== ETHE1 ETHE1 persulfide dioxygenase, Chlorocebus sabaeus ==

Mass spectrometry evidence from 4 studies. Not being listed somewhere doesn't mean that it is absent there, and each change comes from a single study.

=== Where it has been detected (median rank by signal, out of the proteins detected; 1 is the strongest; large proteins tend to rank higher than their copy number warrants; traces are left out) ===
- COS-7 cells [#830 of 7900 (1 study)]
- Vero E6 cells (Chlorocebus sabaeus with Severe acute respiratory syndrome coronavirus 2) [#2500 of 4400 (3 studies, 1300 to 3400)]
- Vero E6 cells [#2700 of 5100 (2 studies, 1800 to 3600)]